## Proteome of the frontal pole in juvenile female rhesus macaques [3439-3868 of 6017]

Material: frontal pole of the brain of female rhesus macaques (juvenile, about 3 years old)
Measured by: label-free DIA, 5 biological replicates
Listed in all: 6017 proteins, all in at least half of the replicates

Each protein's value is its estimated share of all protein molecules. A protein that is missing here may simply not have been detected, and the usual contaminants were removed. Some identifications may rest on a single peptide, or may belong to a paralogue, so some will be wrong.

SEC23IP (SEC23-interacting protein) | 10 ppm
A0A1D5QPP4 | 10 ppm, detected in 3 of 5
GNPDA2 (Glucosamine-6-phosphate isomerase) | 10 ppm
H9YVE1 | 10 ppm
EARS2 (Nondiscriminating glutamyl-tRNA synthetase EARS2, mitochondrial) | 10 ppm
A0A1D5QAW8 | 10 ppm
TMEM167A (Protein kish) | 10 ppm
ASTN1 (Astrotactin 1) | 10 ppm
RALYL (RNA-binding Raly-like protein isoform 1) | 10 ppm
EGK_15403 (Golgi-associated PDZ and coiled-coil motif-containing protein) | 10 ppm
DCX (Doublecortin) | 10 ppm
A0A1D5QXN0 | 10 ppm
A0A1D5QVR9 | 10 ppm
SRSF4 (Serine and arginine rich splicing factor 4) | 10 ppm
GLB1 (Beta-galactosidase) | 10 ppm
TTC9C (Tetratricopeptide repeat protein 9C) | 10 ppm
UBE2G1 (Ubiquitin-conjugating enzyme E2 G1) | 10 ppm, detected in 4 of 5
CDH11 (Cadherin 11) | 10 ppm
ARMCX3 (Armadillo repeat-containing X-linked protein 3) | 10 ppm
A0A1D5QWJ8 | 10 ppm
F6V3F8 | 10 ppm
DKK3 (Dickkopf-related protein 3) | 10 ppm
A0A1D5Q4C8 | 10 ppm
TTYH3 (Protein tweety homolog) | 10 ppm
F13A1 (Coagulation factor XIII A chain) | 10 ppm
A0A1D5R787 | 10 ppm
STMN3 (Stathmin) | 10 ppm
TXNDC9 (Thioredoxin domain-containing protein 9) | 10 ppm
MYBBP1A (MYB binding protein 1a) | 10 ppm, detected in 3 of 5
SF3A3 (Splicing factor 3A subunit 3) | 10 ppm
EGK_20470 (Protein deacetylase HDAC6) | 10 ppm
TMEM70 (Transmembrane protein 70) | 10 ppm
A0A1D5QTM7 | 10 ppm, detected in 4 of 5
MSI2 (Musashi RNA binding protein 2) | 10 ppm
A0A1D5QX22 | 10 ppm
GRN (Progranulin) | 10 ppm
A0A1D5QDE4 | 10 ppm
ATPAF1 (ATP synthase mitochondrial F1 complex assembly factor 1 isoform 1) | 10 ppm
GSTZ1 (Maleylacetoacetate isomerase) | 10 ppm
KIFBP (KIF-binding protein) | 10 ppm
A0A1D5QHB6 | 10 ppm, detected in 4 of 5
SLITRK1 (SLIT and NTRK-like protein 1) | 10 ppm
F7H8A9 | 10 ppm, detected in 4 of 5
A0A1D5QZ95 | 10 ppm
PLXNB2 (Plexin-B2) | 10 ppm
HCFC1 (Host cell factor 1) | 10 ppm
ABCA8 (ATP binding cassette subfamily A member 8) | 10 ppm
WDR26 (WD repeat-containing protein 26) | 10 ppm
GCHFR (GTP cyclohydrolase 1 feedback regulatory protein) | 10 ppm, detected in 4 of 5
A0A1D5QGV8 | 10 ppm
C8A (Complement C8 alpha chain) | 10 ppm, detected in 3 of 5
GRK3 (G protein-coupled receptor kinase) | 10 ppm
NFU1 (NFU1 iron-sulfur cluster scaffold homolog, mitochondrial) | 10 ppm
EGK_11560 (Protein kinase C delta type) | 10 ppm
ATXN10 (Ataxin-10) | 10 ppm
EGK_05273 (Echinoderm microtubule-associated protein-like 4) | 10 ppm
SNAPIN (SNARE-associated protein Snapin) | 10 ppm
APLP2 (Amyloid beta precursor like protein 2) | 10 ppm
LCP1 (Lymphocyte cytosolic protein 1) | 10 ppm
CLCN4 (Chloride channel protein) | 10 ppm
SKIC8 (Superkiller complex protein 8) | 10 ppm
PORCN (Protein-serine O-palmitoleoyltransferase porcupine) | 10 ppm
PRPF8 (Pre-mRNA-processing-splicing factor 8) | 9.9 ppm
MAP2K6 (mitogen-activated protein kinase kinase) | 9.9 ppm
PSME3 (Proteasome activator complex subunit 3) | 9.9 ppm
PTK2 (Focal adhesion kinase 1) | 9.9 ppm
SLC8A3 (Solute carrier family 8 member A3) | 9.9 ppm
VPS18 (Vacuolar protein sorting-associated protein 18 homolog) | 9.9 ppm
EGK_05436 (Exocyst complex component) | 9.9 ppm
RNF141 (RING finger protein 141) | 9.9 ppm
EGK_10094 (Ferredoxin-2, mitochondrial) | 9.9 ppm
TSC22D2 (TSC22 domain family member 2) | 9.9 ppm
LRRTM1 (Leucine rich repeat transmembrane neuronal 1) | 9.9 ppm
A0A1D5Q851 | 9.9 ppm
EGK_01381 (Tripartite motif-containing protein 46) | 9.9 ppm
RASAL2 (Ras GTPase-activating protein nGAP isoform 2) | 9.9 ppm
TMEM59L (Transmembrane protein 59 like) | 9.9 ppm
A0A1D5QA61 | 9.9 ppm
COL18A1 (Collagen alpha-1(XVIII) chain isoform 2) | 9.9 ppm
EGK_12553 (Synaptotagmin-17) | 9.9 ppm
RHOC (Rho-related GTP-binding protein RhoC) | 9.9 ppm
EGK_02574 (Syntaphilin) | 9.8 ppm, detected in 3 of 5
F6XVV5 | 9.8 ppm
SNX9 (Sorting nexin) | 9.8 ppm
GALK2 (N-acetylgalactosamine kinase) | 9.8 ppm
SNRNP200 (U5 small nuclear ribonucleoprotein 200 kDa helicase) | 9.8 ppm
EGK_13158 (Collagen alpha-1(VI) chain) | 9.8 ppm
PADI4 (Peptidyl arginine deiminase 4) | 9.8 ppm, detected in 3 of 5
MRPL9 (Large ribosomal subunit protein bL9m) | 9.8 ppm
A0A1D5RFP2 | 9.8 ppm
AP3M1 (AP-3 complex subunit mu-1) | 9.8 ppm
PHKG1 (phosphorylase kinase) | 9.8 ppm
CDH8 (Cadherin-8 preproprotein) | 9.8 ppm
ADCY5 (Adenylate cyclase type 5) | 9.8 ppm
PI4K2A (Phosphatidylinositol 4-kinase type 2) | 9.8 ppm
TJP2 (Tight junction protein 2) | 9.8 ppm
FAM184A (Family with sequence similarity 184 member A) | 9.8 ppm
RUNDC3A (RUN domain-containing protein 3A) | 9.8 ppm
PMM2 (Phosphomannomutase) | 9.8 ppm
A0A1D5QL30 | 9.8 ppm
PAK5 (non-specific serine/threonine protein kinase) | 9.8 ppm
ASPA (Aspartoacylase) | 9.7 ppm
LRP1B (Low-density lipoprotein receptor-related protein 1B) | 9.7 ppm
TGM2 (Protein-glutamine gamma-glutamyltransferase 2) | 9.7 ppm
GPCPD1 (Glycerophosphocholine phosphodiesterase GPCPD1) | 9.7 ppm
GOLGA5 (Golgin subfamily A member 5) | 9.7 ppm, detected in 3 of 5
TNIK (non-specific serine/threonine protein kinase) | 9.7 ppm
GPSM1 (G-protein-signaling modulator 1) | 9.7 ppm
NCOA7 (Nuclear receptor coactivator 7 isoform 2) | 9.7 ppm
SOD3 (Superoxide dismutase [Cu-Zn]) | 9.7 ppm
APBB1 (Amyloid beta protein binding family B member 1) | 9.7 ppm
LOC100424620 (Survival Motor Neuron Gemin2-binding domain-containing protein) | 9.7 ppm, detected in 4 of 5
ARHGAP23 (Rho GTPase activating protein 23) | 9.7 ppm
TNS1 (Tensin 1) | 9.7 ppm
CIAPIN1 (Anamorsin) | 9.7 ppm
ACSS2 (Acetyl-coenzyme A synthetase, cytoplasmic) | 9.7 ppm
H9FPQ1 | 9.6 ppm
GMPR2 (GMP reductase) | 9.6 ppm
FAM171A2 (Family with sequence similarity 171 member A2) | 9.6 ppm
RAD21 (RAD21 cohesin complex component) | 9.6 ppm, detected in 4 of 5
SLC15A2 (Solute carrier family 15 member 2) | 9.6 ppm
A0A1D5QYT5 | 9.6 ppm
ACOX3 (Acyl-coenzyme A oxidase) | 9.6 ppm, detected in 4 of 5
AGPAT1 (1-acyl-sn-glycerol-3-phosphate acyltransferase) | 9.6 ppm
TGFBI (Transforming growth factor-beta-induced protein ig-h3) | 9.6 ppm
FUNDC2 (FUN14 domain-containing protein 2) | 9.6 ppm
GC (Vitamin D-binding protein) | 9.6 ppm
C7orf28B (Vacuolar fusion protein CCZ1 homolog-like) | 9.6 ppm
CHML (Rab proteins geranylgeranyltransferase component A) | 9.6 ppm
PIK3R4 (Phosphoinositide 3-kinase regulatory subunit 4) | 9.6 ppm
EGK_09273 (von Willebrand factor A domain-containing protein 8) | 9.6 ppm
LRRC40 (Leucine-rich repeat-containing protein 40) | 9.6 ppm
ARHGAP39 (Rho GTPase-activating protein 39) | 9.6 ppm
EGK_03092 (Phosphomannomutase) | 9.6 ppm
KAZN (Kazrin, periplakin interacting protein) | 9.6 ppm
F7EH90 | 9.6 ppm
A0A1D5RA11 | 9.5 ppm, detected in 4 of 5
PFAS (Phosphoribosylformylglycinamidine synthase) | 9.5 ppm
YTHDF3 (YTH domain-containing family protein) | 9.5 ppm
DNAH12 (Dynein axonemal heavy chain 12) | 9.5 ppm
F6WI08 | 9.5 ppm
LMTK2 (Serine/threonine-protein kinase LMTK2) | 9.5 ppm
A0A1D5RDG2 | 9.5 ppm
A0A1D5QG23 | 9.5 ppm, detected in 4 of 5
SCRN3 (Secernin 3) | 9.5 ppm
PGM3 (Phosphoacetylglucosamine mutase) | 9.5 ppm
TRAPPC6B (Trafficking protein particle complex subunit 6B) | 9.5 ppm
TOP2B (DNA topoisomerase 2) | 9.5 ppm
ITIH5 (Inter-alpha-trypsin inhibitor heavy chain 5) | 9.5 ppm
A0A1D5QPG3 | 9.5 ppm
A0A1D5QDR1 | 9.5 ppm
SRP68 (Signal recognition particle subunit SRP68) | 9.5 ppm
F7EEB8 | 9.5 ppm
EGK_01228 (Threonine--tRNA ligase, mitochondrial) | 9.5 ppm
SNRNP40 (U5 small nuclear ribonucleoprotein 40 kDa protein) | 9.5 ppm
C17orf61 (Transmembrane protein 256) | 9.5 ppm
DHCR7 (7-dehydrocholesterol reductase) | 9.5 ppm
STX16 (Syntaxin-16) | 9.5 ppm
ADAM11 (ADAM metallopeptidase domain 11) | 9.5 ppm
F7DT48 | 9.4 ppm
A0A1D5QLH9 | 9.4 ppm, detected in 4 of 5
VPS25 (Vacuolar protein-sorting-associated protein 25) | 9.4 ppm
ANK1 (Ankyrin-1) | 9.4 ppm
LRRC4C (Leucine rich repeat containing 4C) | 9.4 ppm
TPBG (Trophoblast glycoprotein) | 9.4 ppm
ACSL1 (Long-chain-fatty-acid--CoA ligase) | 9.4 ppm
A0A1D5QJQ3 | 9.4 ppm
BAG2 (BAG family molecular chaperone regulator 2) | 9.4 ppm
F6W1Y8 | 9.4 ppm
ADSSL1 (Adenylosuccinate synthetase isozyme 1) | 9.4 ppm
PPIP5K2 (Inositol hexakisphosphate and diphosphoinositol-pentakisphosphate kinase) | 9.4 ppm
GPNMB (Transmembrane glycoprotein NMB) | 9.4 ppm, detected in 4 of 5
G7MP87 | 9.4 ppm
SYAP1 (Synapse-associated protein 1) | 9.4 ppm
USP8 (Ubiquitin carboxyl-terminal hydrolase 8) | 9.4 ppm
RCC1 (Regulator of chromosome condensation) | 9.4 ppm
F6ZE75 | 9.4 ppm
F7ALQ3 | 9.4 ppm
CTTNBP2 (Cortactin-binding protein 2) | 9.4 ppm
A0A1D5QJZ0 | 9.4 ppm
A0A1D5Q547 | 9.4 ppm
CYB5A (Cytochrome b5) | 9.4 ppm, detected in 3 of 5
F7DTM2 | 9.4 ppm
MRPS33 (Small ribosomal subunit protein mS33) | 9.4 ppm, detected in 4 of 5
LYN (Tyrosine-protein kinase) | 9.3 ppm
ECI2 (Delta(3)-Delta(2)-enoyl-CoA isomerase) | 9.3 ppm
PAOX (Peroxisomal N(1)-acetyl-spermine/spermidine oxidase) | 9.3 ppm
COMMD10 (COMM domain containing 10) | 9.3 ppm
WDR20 (WD repeat-containing protein 20) | 9.3 ppm
MRPL10 (Large ribosomal subunit protein uL10m) | 9.3 ppm, detected in 4 of 5
RCAN1 (Calcipressin-1) | 9.3 ppm
GCLM (Glutamate--cysteine ligase regulatory subunit) | 9.3 ppm
LEMD2 (LEM domain-containing protein 2) | 9.3 ppm
ADCY1 (Adenylate cyclase type 1) | 9.3 ppm
CNTNAP4 (Contactin-associated protein-like 4 isoform 1) | 9.3 ppm
NRBP1 (Nuclear receptor-binding protein) | 9.3 ppm
LZTS3 (Leucine zipper tumor suppressor family member 3) | 9.3 ppm
TBC1D10A (TBC1 domain family member 10A) | 9.3 ppm
A0A1D5QAF0 | 9.3 ppm
PPP1R3F (Protein phosphatase 1 regulatory subunit 3F isoform 1) | 9.3 ppm
ACOT8 (Acyl-coenzyme A thioesterase 8) | 9.3 ppm
GRK5 (G protein-coupled receptor kinase) | 9.3 ppm, detected in 4 of 5
A0A1D5RK71 | 9.3 ppm
EIF2B3 (Translation initiation factor eIF2B subunit gamma) | 9.3 ppm
RHBDD2 (Rhomboid domain-containing protein 2) | 9.3 ppm
MAPK12 (mitogen-activated protein kinase) | 9.2 ppm, detected in 4 of 5
WBP11 (WW domain-binding protein 11) | 9.2 ppm
EFR3A (Protein EFR3 homolog A) | 9.2 ppm
DCAF7 (DDB1- and CUL4-associated factor 7) | 9.2 ppm
GDF1 (Growth differentiation factor 1) | 9.2 ppm
SF3B6 (Splicing factor 3B subunit 6) | 9.2 ppm
APOH (Beta-2-glycoprotein 1) | 9.2 ppm
G7MJ16 | 9.2 ppm
HDGFL2 (Hepatoma-derived growth factor-related protein 2) | 9.2 ppm
TP53BP2 (Tumor protein p53 binding protein 2) | 9.2 ppm
ILK (Scaffold protein ILK) | 9.2 ppm
G7NSK0 | 9.2 ppm
CLIC4 (Chloride intracellular channel protein) | 9.2 ppm
PON2 (Paraoxonase) | 9.2 ppm
D2HGDH (D-2-hydroxyglutarate dehydrogenase, mitochondrial) | 9.2 ppm
CAMSAP1 (Calmodulin-regulated spectrin-associated protein 1) | 9.1 ppm
CDS1 (Phosphatidate cytidylyltransferase) | 9.1 ppm
VAMP7 (Vesicle-associated membrane protein 7) | 9.1 ppm
DCC (Netrin receptor DCC) | 9.1 ppm
SEC14L2 (SEC14 like lipid binding 2) | 9.1 ppm
F6PIR9 | 9.1 ppm
EGK_04214 (RAS protein activator like 1) | 9.1 ppm
ELP1 (Elongator complex protein 1) | 9.1 ppm
APPL2 (DCC-interacting protein 13-beta) | 9.1 ppm
PFKFB2 (6-phosphofructo-2-kinase/fructose-2,6-bisphosphatase 2) | 9.1 ppm
ALAD (Delta-aminolevulinic acid dehydratase) | 9.1 ppm
F7C4U6 | 9.1 ppm
WARS2 (Tryptophan--tRNA ligase, mitochondrial) | 9.1 ppm, detected in 4 of 5
PRP4K (Serine/threonine-protein kinase PRP4 homolog) | 9.1 ppm
F7GHV7 | 9.1 ppm
MEF2C (Myocyte enhancer factor 2C) | 9.1 ppm
A0A1D5QWI3 | 9 ppm
A0A1D5QNH0 | 9 ppm
KCNJ3 (G protein-activated inward rectifier potassium channel 1) | 9 ppm
PACSIN3 (Protein kinase C and casein kinase substrate in neurons 3) | 9 ppm
A0A1D5Q3S8 | 9 ppm
PDXDC1 (Pyridoxal-dependent decarboxylase domain-containing protein 1) | 9 ppm
sprn (Shadow of prion protein) | 9 ppm
EEF1E1 (Eukaryotic translation elongation factor 1 epsilon-1) | 9 ppm
RGS12 (Regulator of G-protein signaling 12) | 9 ppm
EGK_19963 (Metal transporter) | 9 ppm
PLCG1 (1-phosphatidylinositol 4,5-bisphosphate phosphodiesterase gamma) | 9 ppm
ABHD5 (1-acylglycerol-3-phosphate O-acyltransferase ABHD5) | 9 ppm
KCND3 (Potassium voltage-gated channel subfamily D member 3) | 9 ppm
EIF3M (Eukaryotic translation initiation factor 3 subunit M) | 9 ppm
G7MXQ7 | 9 ppm
FKBP5 (peptidylprolyl isomerase) | 9 ppm, detected in 4 of 5
RELL2 (RELT like 2) | 9 ppm
AGK (Acylglycerol kinase, mitochondrial) | 9 ppm, detected in 3 of 5
A0A1D5QC73 | 9 ppm, detected in 4 of 5
CHRM1 (Muscarinic acetylcholine receptor) | 9 ppm
SYTL2 (Synaptotagmin-like protein 2) | 9 ppm
DUSP23 (Dual specificity protein phosphatase 23) | 9 ppm
UBXN7 (UBX domain-containing protein 7) | 9 ppm
SHISA9 (Shisa family member 9) | 9 ppm
EGK_06155 (Transmembrane protein 132A) | 8.9 ppm
EGK_03995 (Rabenosyn, RAB effector) | 8.9 ppm
NUP93 (Nuclear pore complex protein Nup93) | 8.9 ppm
EGK_19051 (Junctophilin-1) | 8.9 ppm
A0A1D5Q539 | 8.9 ppm
CPEB3 (Cytoplasmic polyadenylation element binding protein 3) | 8.9 ppm
CBR4 (3-oxoacyl-[acyl-carrier-protein] reductase) | 8.9 ppm
A0A1D5QPH9 | 8.9 ppm
SIK3 (Serine/threonine-protein kinase SIK3) | 8.9 ppm
RALGAPA1 (Ral GTPase activating protein catalytic subunit alpha 1) | 8.9 ppm
JAG2 (Uridine diphosphate glucose pyrophosphatase NUDT14) | 8.8 ppm
FLNB (Filamin B) | 8.8 ppm
TIMM10B (Mitochondrial import inner membrane translocase subunit) | 8.8 ppm
MEF2B (Myocyte enhancer factor 2B) | 8.8 ppm, detected in 4 of 5
PRPSAP1 (Phosphoribosyl pyrophosphate synthase-associated protein 1) | 8.8 ppm
F7BZB2 | 8.8 ppm
LRRFIP1 (LRR binding FLII interacting protein 1) | 8.8 ppm
ATG101 (Autophagy-related protein 101) | 8.8 ppm
DARS2 (Aspartate--tRNA ligase, mitochondrial) | 8.8 ppm
RPS6KA1 (non-specific serine/threonine protein kinase) | 8.8 ppm
F6XD71 | 8.8 ppm
KIAA1671 (KIAA1671) | 8.8 ppm
BZW2 (eIF5-mimic protein 1) | 8.8 ppm
EGK_02619 (Heat shock protein family A (Hsp70) member 12B) | 8.8 ppm
POLR1B (Tubulin--tyrosine ligase) | 8.8 ppm
RAB30 (Ras-related protein Rab-30) | 8.8 ppm
FHIT (Bis(5'-adenosyl)-triphosphatase) | 8.8 ppm
NFIX (Nuclear factor 1) | 8.8 ppm
A0A1D5R7T5 | 8.8 ppm
ARIH1 (E3 ubiquitin-protein ligase ARIH1) | 8.8 ppm
LZIC (Protein LZIC) | 8.8 ppm
SEC24D (SEC24 homolog D, COPII coat complex component) | 8.8 ppm
B3GALT6 (Hexosyltransferase) | 8.8 ppm
LMTK3 (non-specific serine/threonine protein kinase) | 8.8 ppm
BRSK2 (BR serine/threonine kinase 2) | 8.8 ppm
A0A1D5QAY6 | 8.8 ppm, detected in 4 of 5
EGK_13950 (ELK domain-containing protein) | 8.7 ppm
F6QIJ8 | 8.7 ppm
UMPS (Uridine 5'-monophosphate synthase) | 8.7 ppm
A0A1D5R5H5 | 8.7 ppm, detected in 4 of 5
UAP1 (UDP-N-acetylhexosamine pyrophosphorylase) | 8.7 ppm
A0A1D5QUH6 | 8.7 ppm
NKIRAS1 (NFKB inhibitor interacting Ras like 1) | 8.7 ppm
OSBPL6 (Oxysterol-binding protein) | 8.7 ppm
DECR2 (Peroxisomal 2,4-dienoyl-CoA reductase [(3E)-enoyl-CoA-producing]) | 8.7 ppm
RTN4R (Reticulon 4 receptor) | 8.7 ppm
CDK14 (Cyclin-dependent kinase 14) | 8.7 ppm
F6Z2X9 | 8.7 ppm
ATP8A2 (Phospholipid-transporting ATPase) | 8.7 ppm
SAA4 (Serum amyloid A protein) | 8.7 ppm
TIMM23 (Mitochondrial import inner membrane translocase subunit TIM23) | 8.7 ppm
CAMSAP2 (Calmodulin regulated spectrin associated protein family member 2) | 8.7 ppm
A0A1D5QB83 | 8.7 ppm
ANKRD46 (Ankyrin repeat domain 46) | 8.7 ppm, detected in 4 of 5
EGK_10115 (Mitochondrial import inner membrane translocase subunit Tim29) | 8.7 ppm
CNTN4 (Contactin 4) | 8.7 ppm
EGK_03838 (Methionine--tRNA ligase, cytoplasmic) | 8.7 ppm
EGK_05805 (NAD-dependent deacetylase sirtuin-3, mitochondrial) | 8.7 ppm
RP2 (Protein XRP2) | 8.7 ppm
GH1 (Somatotropin) | 8.7 ppm
PDPR (Pyruvate dehydrogenase phosphatase regulatory subunit, mitochondrial) | 8.7 ppm
EGK_12814 (Copine-2) | 8.7 ppm
SURF1 (SURF1-like protein) | 8.7 ppm
CPEB2 (Cytoplasmic polyadenylation element binding protein 2) | 8.7 ppm
POLDIP2 (Polymerase delta-interacting protein 2) | 8.7 ppm
ERBB4 (Receptor protein-tyrosine kinase) | 8.7 ppm
EGK_07189 (Protein transport protein sec16) | 8.6 ppm
CHMP7 (Charged multivesicular body protein 7) | 8.6 ppm
MCAT (Malonyl-CoA-acyl carrier protein transacylase, mitochondrial) | 8.6 ppm
SORCS3 (VPS10 domain-containing receptor SorCS3) | 8.6 ppm
FAM120B (Constitutive coactivator of peroxisome proliferator-activated receptor gamma) | 8.6 ppm
PXMP2 (Peroxisomal membrane protein 2) | 8.6 ppm
EGK_06231 (182 kDa tankyrase-1-binding protein) | 8.6 ppm
SELENOI (Ethanolaminephosphotransferase 1) | 8.6 ppm
UBQLN4 (Ubiquilin-4) | 8.6 ppm
ADGRL2 (Adhesion G protein-coupled receptor L2) | 8.6 ppm
A0A1D5QKS0 | 8.6 ppm
FBXO6 (F-box protein 6) | 8.6 ppm
MRPS34 (28S ribosomal protein S34, mitochondrial) | 8.6 ppm
NUDT16L1 (Tudor-interacting repair regulator protein) | 8.6 ppm
EGK_05315 (Protein phosphatase 1 regulatory subunit 21) | 8.6 ppm
PNOC (Prepronociceptin) | 8.6 ppm, detected in 4 of 5
DRG2 (Developmentally-regulated GTP-binding protein 2) | 8.6 ppm
SQOR (Sulfide:quinone oxidoreductase, mitochondrial) | 8.6 ppm
GAA (Lysosomal alpha-glucosidase) | 8.6 ppm
NDUFC1 (NADH dehydrogenase [ubiquinone] 1 subunit C1, mitochondrial) | 8.6 ppm
EGK_08372 (Cytokine receptor-like factor 3) | 8.6 ppm
SLC27A1 (Arachidonate--CoA ligase) | 8.6 ppm
TBCK (TBC1 domain containing kinase) | 8.6 ppm
MCEE (Methylmalonyl-CoA epimerase, mitochondrial) | 8.6 ppm
F7BET0 | 8.6 ppm
GRAMD4 (GRAM domain containing 4) | 8.6 ppm
A0A1D5QYW4 | 8.5 ppm, detected in 4 of 5
F7AL21 | 8.5 ppm, detected in 4 of 5
VPS26C (Vacuolar protein sorting-associated protein 26C) | 8.5 ppm
PPAT (Amidophosphoribosyltransferase) | 8.5 ppm
CCDC93 (Coiled-coil domain-containing protein 93) | 8.5 ppm
POMGNT2 (Protein O-linked-mannose beta-1,4-N-acetylglucosaminyltransferase 2) | 8.5 ppm
NLRC5 (Protein NLRC5) | 8.5 ppm
FAM115A (Protein FAM115A isoform 1) | 8.5 ppm
A0A1D5QNA3 | 8.5 ppm, detected in 4 of 5
PRTFDC1 (Hypoxanthine phosphoribosyltransferase) | 8.5 ppm
A0A1D5QXR2 | 8.5 ppm
FN1 (Fibronectin) | 8.5 ppm
NOLC1 (Nucleolar and coiled-body phosphoprotein 1) | 8.5 ppm, detected in 4 of 5
EGK_18436 (Protein sel-1 homolog 1) | 8.5 ppm
C1orf163 (Cytochrome c oxidase assembly factor 7) | 8.5 ppm
EGK_14797 (Man1/Src1-like C-terminal domain-containing protein) | 8.5 ppm
HNRNPLL (Heteroous nuclear ribonucleoprotein L like) | 8.5 ppm
EGK_11654 (Transmembrane prolyl 4-hydroxylase) | 8.5 ppm
SNRPE (Small nuclear ribonucleoprotein E) | 8.5 ppm, detected in 4 of 5
SEC61B (Protein transport protein Sec61 subunit beta) | 8.4 ppm
PLCL1 (Phosphoinositide phospholipase C) | 8.4 ppm
MRPS17 (Small ribosomal subunit protein uS17m) | 8.4 ppm
ARC (Activity-regulated cytoskeleton-associated protein) | 8.4 ppm
PTPN3 (Tyrosine-protein phosphatase non-receptor type) | 8.4 ppm
CD55 (Complement decay-accelerating factor) | 8.4 ppm
BBOX1 (Gamma-butyrobetaine dioxygenase) | 8.4 ppm
A0A1D5QSX5 | 8.4 ppm
ALDH18A1 (Delta-1-pyrroline-5-carboxylate synthase) | 8.4 ppm
F6QM55 | 8.4 ppm
A0A1D5Q0J0 | 8.4 ppm
RALGAPB (Ral GTPase-activating protein subunit beta) | 8.4 ppm
A0A1D5R0J5 | 8.4 ppm
H9ER19 | 8.4 ppm
SPRED1 (Sprouty related EVH1 domain containing 1) | 8.4 ppm
COMMD1 (COMM domain-containing protein 1) | 8.4 ppm
CCDC43 (Coiled-coil domain-containing protein 43) | 8.4 ppm
UBR3 (E3 ubiquitin-protein ligase) | 8.4 ppm, detected in 4 of 5
ERBIN (Erbin) | 8.4 ppm
ORMDL1 (ORM1-like protein) | 8.4 ppm
MAP7D2 (MAP7 domain containing 2) | 8.4 ppm
LRRC20 (Leucine rich repeat containing 20) | 8.3 ppm
A0A1D5RGV4 | 8.3 ppm
NAA10 (N-terminal amino-acid N(alpha)-acetyltransferase NatA) | 8.3 ppm
EGK_17428 (Creatine kinase U-type, mitochondrial) | 8.3 ppm
EGK_15030 (Muscular LMNA interacting protein) | 8.3 ppm
C1QL3 (Complement C1q like 3) | 8.3 ppm
ASMTL (N-acetylserotonin O-methyltransferase-like protein isoform 1) | 8.3 ppm
WDR91 (WD repeat-containing protein 91) | 8.3 ppm
CPT2 (Carnitine O-palmitoyltransferase 2, mitochondrial) | 8.3 ppm
TARSL2 (threonine--tRNA ligase) | 8.3 ppm
ATP5SL (Distal membrane-arm assembly complex protein 2) | 8.3 ppm
FHL2 (Four and a half LIM domains 2) | 8.3 ppm
TMEM94 (Transmembrane protein 94) | 8.3 ppm
VPS39 (VPS39 subunit of HOPS complex) | 8.3 ppm
PGM5 (Phosphoglucomutase 5) | 8.3 ppm
COMTD1 (Catechol-O-methyltransferase domain containing 1) | 8.3 ppm
A0A1D5Q2E5 | 8.3 ppm
BAX (Apoptosis regulator BAX) | 8.3 ppm, detected in 4 of 5
SQSTM1 (Sequestosome-1) | 8.2 ppm
CYGB (Cytoglobin) | 8.2 ppm
F7DGV0 | 8.2 ppm
F7CZ30 | 8.2 ppm
PLSCR3 (Phospholipid scramblase) | 8.2 ppm
SERPINB6 (Serpin B6) | 8.2 ppm
F7HN41 | 8.2 ppm
NAA35 (N-alpha-acetyltransferase 35, NatC auxiliary subunit) | 8.2 ppm
A0A1D5Q6X6 | 8.2 ppm, detected in 4 of 5
NTPCR (Cancer-related nucleoside-triphosphatase) | 8.2 ppm
A0A1D5Q2M3 | 8.2 ppm
A0A1D5RFM4 | 8.2 ppm
ITSN2 (Intersectin 2) | 8.2 ppm
F7FQQ0 | 8.2 ppm
HERC4 (HECT-type E3 ubiquitin transferase) | 8.2 ppm
HAGHL (Hydroxyacylglutathione hydrolase like) | 8.2 ppm
GMDS (GDP-mannose 4,6 dehydratase) | 8.2 ppm
GABRG1 (Gamma-aminobutyric acid type A receptor subunit gamma1) | 8.2 ppm
BAG5 (BAG family molecular chaperone regulator 5) | 8.2 ppm
ADCY2 (Adenylate cyclase type 2) | 8.2 ppm